Title: coiled-coil-helix-coiled-coil-helix domain containing 7 (chchd7), Danio rerio [ENSDARP00000124392]

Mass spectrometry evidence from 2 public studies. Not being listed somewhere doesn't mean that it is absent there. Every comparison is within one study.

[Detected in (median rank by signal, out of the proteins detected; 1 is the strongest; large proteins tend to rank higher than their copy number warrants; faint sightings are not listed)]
ventricle — rank 2600 of 5000 (1 study)
sperm — rank 2600 of 4700 (1 study)
atrium — rank 2900 of 5300 (1 study)